**vapC51, Ribonuclease VapC51 in Mycobacterium tuberculosis**

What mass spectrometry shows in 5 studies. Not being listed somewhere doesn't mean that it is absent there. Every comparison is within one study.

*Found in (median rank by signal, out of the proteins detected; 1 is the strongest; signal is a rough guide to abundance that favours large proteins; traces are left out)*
cultured cells; #1500 of 2500 (3 studies, 1000 to 1700)

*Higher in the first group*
cell lysate of Mycobacterium tuberculosis clinical isolate S169 cultures | acid stress pH 4.5 vs pH 6.5 | 1.5-fold (n=3)
culture filtrate of Mycobacterium tuberculosis clinical isolate S169 cultures | acid stress pH 4.5 vs pH 6.5 | 2.2-fold (n=3)